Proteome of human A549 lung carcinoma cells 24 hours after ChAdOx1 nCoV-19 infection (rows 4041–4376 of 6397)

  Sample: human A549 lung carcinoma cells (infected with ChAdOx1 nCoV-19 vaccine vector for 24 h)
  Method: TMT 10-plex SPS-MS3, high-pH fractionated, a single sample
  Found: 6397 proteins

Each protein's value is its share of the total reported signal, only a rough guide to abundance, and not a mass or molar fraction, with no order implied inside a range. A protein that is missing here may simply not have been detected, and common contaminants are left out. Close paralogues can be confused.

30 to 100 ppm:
  ABRAXAS1
  ABT1
  ACTR1B
  ADAT1
  ADD3
  AFTPH
  AGGF1
  AHCYL2
  AHR
  AK6
  ALG11
  AMZ2
  ANAPC16
  ANAPC2
  AP1S3
  AP4B1
  APC
  ARHGAP23
  ARHGEF18
  ARMH3
  ARV1
  ASS1
  ATG4B
  ATP11C
  ATRN
  BABAM1
  BECN1
  BLOC1S1
  BOD1
  BRCA1
  BRF1
  C1GALT1
  C2orf49
  C8orf82
  CACUL1
  CAMK1
  CARD19
  CASTOR2
  CBL
  CCDC134
  CCDC186
  CCM2
  CCNK
  CCPG1
  CDC25B
  CDIPT
  CDK7
  CDKN1A
  CDKN2AIPNL
  CDYL
  CENPS
  CERS5
  CHCHD1
  CHDH
  CHEK2
  CHKA
  CLNS1A
  CLSPN
  CLYBL
  CNNM4
  COA7
  COG8
  COL1A1
  COPS7A
  COX17
  CTH
  CTSS
  DAPK3
  DAXX
  DCAF6
  DCP1A
  DCP1B
  DCTN5
  DCXR
  DDX3Y
  DHX32
  DHX40
  DIS3L
  DKK1
  DNAJC16
  DNAJC21
  DNTT
  DROSHA
  DYNLL2
  EDEM3
  EEF1AKMT4
  EI24
  EIF4EBP1
  ERCC6
  ERF
  EXOSC4
  FAH
  FAM118B
  FAM234A
  FBXO38
  FKBP14
  FKRP
  FN3K
  FSIP2
  FUNDC2
  GABARAPL2
  GCNT3
  GFER
  GINS1
  GLCE
  GNB1L
  GPN3
  GPRASP2
  GSTCD
  GUSB
  HDHD2
  HMGN5
  HNRNPH1
  HOOK1
  HUS1
  IFRD2
  IFT20
  IFT70B
  IFT88
  INPP5K
  IRS2
  ITM2B
  KHDC4
  KHK
  KHNYN
  KIF16B
  LAMB2
  LAMP1
  LGALS8
  LGALSL
  LGMN
  LIPA
  LNPK
  LPIN1
  LRCH3
  MACROH2A2
  MAFG
  MAGI3
  MAP3K4
  MAPK8
  MARS2
  MAU2
  MB
  MCCC1
  MCFD2
  MED20
  MED9
  MEF2D
  MELTF
  METTL9
  MGAT4B
  MICAL1
  MLX
  MLYCD
  MMGT1
  MRPL51
  MRPS12
  MRPS18C
  MSRB3
  MT-ND1
  MTERF3
  MTFR1
  MTMR14
  MXRA7
  NABP2
  NDC80
  NDUFA3
  NDUFAF3
  NECTIN3
  NFATC2IP
  NME3
  NR2F6
  NRDE2
  NTMT1
  NUBP2
  NUDT15
  NUF2
  NUP42
  OAS1
  OPA3
  ORC6
  OSGEPL1
  OTUD7B
  OVCA2
  OXSM
  PAAT
  PALM
  PARVB
  PBX1
  PCNT
  PCYT2
  PDLIM2
  PEX13
  PGGT1B
  PHRF1
  PIAS1
  PIK3R1
  PINX1
  PITPNM1
  PKD2
  PLCG2
  PLEKHA1
  PLEKHA5
  PLEKHG2
  PLP2
  PLPP2
  POLE2
  POLG
  POLR1D
  POLR2D
  POLR2I
  PPM1F
  PPP2R1B
  PPRC1
  PRCP
  PRKAB1
  PSMB9
  PSMD4
  PTPN9
  RALGPS2
  RAPGEF1
  RARS2
  RBCK1
  RBL2
  RBM33
  RBM8A
  RCCD1
  RELB
  REPIN1
  RHBDD2
  RHOB
  RIN1
  RMDN3
  RNF2
  RPP25L
  RPS19BP1
  RSBN1L
  RSRC1
  RSRC2
  S100A3
  SAP130
  SARG
  SCFD2
  SEMA3C
  SENP6
  SERINC3
  SGTB
  SH3BGRL3
  SH3BP1
  SIL1
  SIRT1
  SLC16A3
  SLC19A1
  SLC25A17
  SLC30A5
  SLC30A9
  SLC38A10
  SMAD3
  SMAD5
  SNUPN
  SNX33
  SNX7
  SP100
  SPINDOC
  SPRYD7
  STAT2
  STEEP1
  STK11IP
  STX17
  STX8
  SUMO2
  SURF1
  SYNJ2
  SYVN1
  TADA1
  TAF7
  TANK
  TBCK
  TBPL2
  TCF12
  TEFM
  TGFB1I1
  TIMM29
  TMEM126A
  TMEM160
  TMEM201
  TMEM30A
  TMEM87A
  TMX4
  TNFRSF10B
  TNIP1
  TNIP2
  TOMM20
  TOP3B
  TPCN1
  TRAPPC10
  TRAPPC5
  TSKU
  TSSC4
  TTC13
  TTC17
  TTC28
  TTC5
  TUSC3
  TYSND1
  UBE2L6
  UBXN2A
  UIMC1
  UNC119B
  UNG
  UQCC1
  UQCR10
  USP28
  USP33
  USP36
  VAMP3
  VAMP4
  VPS41
  VPS8
  WDCP
  WDR35
  WDR7
  WIPI2
  YTHDF1
  ZCCHC9
  ZFAND5
  ZFAND6
  ZFC3H1
  ZFP91
  ZMYM4
  ZNF148
  ZNF318
  ZNF614
  ZNF787
  ZNF800
  ZNHIT2